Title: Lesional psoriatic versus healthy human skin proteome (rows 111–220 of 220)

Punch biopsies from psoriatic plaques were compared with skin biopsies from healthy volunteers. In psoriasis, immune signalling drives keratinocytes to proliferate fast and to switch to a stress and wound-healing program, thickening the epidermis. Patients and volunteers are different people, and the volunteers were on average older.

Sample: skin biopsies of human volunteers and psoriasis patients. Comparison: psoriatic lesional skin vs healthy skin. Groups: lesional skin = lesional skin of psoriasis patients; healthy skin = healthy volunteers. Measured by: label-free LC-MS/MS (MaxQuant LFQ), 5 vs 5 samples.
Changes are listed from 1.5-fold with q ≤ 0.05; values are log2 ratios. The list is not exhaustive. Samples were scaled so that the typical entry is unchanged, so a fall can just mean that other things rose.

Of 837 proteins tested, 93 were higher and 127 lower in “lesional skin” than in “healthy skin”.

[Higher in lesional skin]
- SBSN, Suprabasin [Q6UWP8]: +0.9
- CCT4, T-complex protein 1 subunit delta [P50991]: +0.9
- NPEPPS, Puromycin-sensitive aminopeptidase [P55786]: +0.9
- PSME2, Proteasome activator complex subunit 2 [Q9UL46]: +0.8
- TCP1, T-complex protein 1 subunit alpha [P17987]: +0.8
- RPL3, Large ribosomal subunit protein uL3 [P39023]: +0.8
- DYNC1H1, Cytoplasmic dynein 1 heavy chain 1 [Q14204]: +0.8
- RPS6, Small ribosomal subunit protein eS6 [P62753]: +0.8
- P4HB, Protein disulfide-isomerase [P07237]: +0.8
- PAICS, Bifunctional phosphoribosylaminoimidazole carboxylase/phosphoribosylaminoimidazole succinocarboxamide synthetase [P22234]: +0.8
- RPL18, Large ribosomal subunit protein eL18 [Q07020]: +0.8
- PSMC4, 26S proteasome regulatory subunit 6B [P43686]: +0.8
- RPL7, Large ribosomal subunit protein uL30 [P18124]: +0.8
- RPL35, Large ribosomal subunit protein uL29 [P42766]: +0.8
- SERPINB1, Leukocyte elastase inhibitor [P30740]: +0.8
- NIBAN2, Protein Niban 2 [Q96TA1]: +0.8
- CCT7, T-complex protein 1 subunit eta [Q99832]: +0.7
- HSP90AB1, Heat shock protein HSP 90-beta [P08238]: +0.7
- HNRNPA1, Heterogeneous nuclear ribonucleoprotein A1 [P09651]: +0.7
- ALDH7A1, Alpha-aminoadipic semialdehyde dehydrogenase [P49419]: +0.7
- CFL1, Cofilin-1 [P23528]: +0.7
- SLC25A3, Solute carrier family 25 member 3 [Q00325]: +0.7
- LAP3, Cytosol aminopeptidase [P28838]: +0.7
- RPL15, Large ribosomal subunit protein eL15 [P61313]: +0.7
- SQOR, Sulfide:quinone oxidoreductase, mitochondrial [Q9Y6N5]: +0.7
- EIF2S1, Eukaryotic translation initiation factor 2 subunit 1 [P05198]: +0.7
- CTSD, Cathepsin D [P07339]: +0.7
- NONO, Non-POU domain-containing octamer-binding protein [Q15233]: +0.6
- EEF1G, Elongation factor 1-gamma [P26641]: +0.6
- RAB5C, Ras-related protein Rab-5C [P51148]: +0.6
- CSTB, Cystatin-B [P04080]: +0.6
- RPS23, Small ribosomal subunit protein uS12 [P62266]: +0.6
- CCT3, T-complex protein 1 subunit gamma [P49368]: +0.6
- RPS3, Small ribosomal subunit protein uS3 [P23396]: +0.6
- XRCC6, X-ray repair cross-complementing protein 6 [P12956]: +0.6
- RPL6, Large ribosomal subunit protein eL6 [Q02878]: +0.6
- RPS21, Small ribosomal subunit protein eS21 [P63220]: +0.6
- EIF2S3/EIF2S3B, Eukaryotic translation initiation factor 2 subunit 3 [P41091]: +0.6

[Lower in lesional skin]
- HEL-213, Epididymis luminal protein 213 [V9HW34]: -1.3
- SPTBN1, Spectrin beta chain, non-erythrocytic 1 [Q01082]: -1.3
- HRG, Histidine-rich glycoprotein [P04196]: -1.2
- APOH, Beta-2-glycoprotein 1 [P02749]: -1.2
- LUM, Lumican [P51884]: -1.2
- COL6A3, Collagen alpha-3(VI) chain [P12111]: -1.2
- AZGP1, Zinc-alpha-2-glycoprotein [P25311]: -1.2
- SOD3, Extracellular superoxide dismutase [Cu-Zn] [P08294]: -1.2
- CFH, Complement factor H [P08603]: -1.2
- KRT10, Keratin, type I cytoskeletal 10 [P13645]: -1.2
- CRIP1, Cysteine-rich protein 1 [P50238]: -1.2
- HSPG2, Basement membrane-specific heparan sulfate proteoglycan core protein [P98160]: -1.2
- FTL, Ferritin light chain [P02792]: -1.2
- SERPING1, Plasma protease C1 inhibitor [P05155]: -1.2
- KRT1, Keratin 1 [H6VRG2]: -1.2
- GSN, Gelsolin [P06396]: -1.2
- CFB, Complement factor B [P00751]: -1.2
- C6, Complement component C6 [P13671]: -1.1
- TF, Serotransferrin [P02787]: -1.1
- IGL@, IGL@ protein [Q8N355]: -1.1
- A0A384MDQ7, Epididymis secretory sperm binding protein: -1.1
- SPTAN1, Spectrin alpha chain, non-erythrocytic 1 [Q13813]: -1.1
- COL6A1, Collagen alpha-1(VI) chain [P12109]: -1.1
- DKFZp686C11235, Uncharacterized protein DKFZp686C11235 [Q6MZV7]: -1.1
- C1QB, Complement C1q subcomponent subunit B [P02746]: -1.0
- LRG1, Leucine-rich alpha-2-glycoprotein [P02750]: -1.0
- VIM, Vimentin [P08670]: -1.0
- CTSG, Cathepsin G [P08311]: -1.0
- LGALS3, Galectin-3 [P17931]: -1.0
- TTR, Transthyretin [P02766]: -1.0
- HPX, Hemopexin [P02790]: -1.0
- C3, Complement C3 [P01024]: -1.0
- LMNA, Prelamin-A/C [P02545]: -1.0
- H1-4, Histone H1.4 [P10412]: -0.9
- ALDH1A1, Aldehyde dehydrogenase 1A1 [P00352]: -0.9
- FGA, Fibrinogen alpha chain [P02671]: -0.9
- DCN, Decorin [P07585]: -0.9
- DPYSL2, Dihydropyrimidinase-related protein 2 [Q16555]: -0.9
- OLFML1, Olfactomedin-like protein 1 [Q6UWY5]: -0.9
- A0A0X9UWL5, GCT-A5 light chain variable region: -0.9
- B7Z539, cDNA FLJ56954, highly similar to Inter-alpha-trypsin inhibitor heavy chain H1: -0.9
- PRDX4, Peroxiredoxin-4 [Q13162]: -0.9
- SEPTIN7, Septin-7 [Q16181]: -0.9
- IGKC, Immunoglobulin kappa constant [P01834]: -0.9
- H2BC21/H2BC3/H2BC17/…, Histone H2B type 2-E [Q16778]: -0.9
- SEPTIN11, Septin-11 [Q9NVA2]: -0.9
- MYH14, Myosin-14 [Q7Z406]: -0.9
- F2, Prothrombin [P00734]: -0.9
- COL18A1, Collagen alpha-1(XVIII) chain [P39060]: -0.9
- IGHG1, Immunoglobulin gamma-1 heavy chain [P0DOX5]: -0.9
- HSPA1B/HSPA1A, Heat shock 70 kDa protein 1B [P0DMV9]: -0.8
- AHNAK, Neuroblast differentiation-associated protein AHNAK [Q09666]: -0.8
- HNRNPH3, Heterogeneous nuclear ribonucleoprotein H3 [P31942]: -0.8
- S100A6, Protein S100-A6 [P06703]: -0.8
- SDHA, Succinate dehydrogenase [ubiquinone] flavoprotein subunit, mitochondrial [P31040]: -0.8
- IGHA1, Immunoglobulin heavy constant alpha 1 [P01876]: -0.8
- LMNB2, Lamin-B2 [Q03252]: -0.8
- ANXA7, Annexin A7 [P20073]: -0.8
- ANXA2/ANXA2P2, Annexin A2 [P07355]: -0.8
- AKR1C1, Aldo-keto reductase family 1 member C1 [Q04828]: -0.7
- C8A, Complement component C8 alpha chain [P07357]: -0.7
- DSP, Desmoplakin [P15924]: -0.7
- SERPINA3, Alpha-1-antichymotrypsin [P01011]: -0.7
- SNX2, Sorting nexin-2 [O60749]: -0.7
- S100A10, Protein S100-A10 [P60903]: -0.7
- CLIC4, Chloride intracellular channel protein 4 [Q9Y696]: -0.7
- LGALS7, Galectin-7 [P47929]: -0.7
- PRELP, Prolargin [P51888]: -0.6
- KRT5, Keratin, type II cytoskeletal 5 [P13647]: -0.6
- CRYZ, Quinone oxidoreductase [Q08257]: -0.6
- DLST, Dihydrolipoyllysine-residue succinyltransferase component of 2-oxoglutarate dehydrogenase complex, mitochondrial [P36957]: -0.6
- CAPZA2, F-actin-capping protein subunit alpha-2 [P47755]: -0.6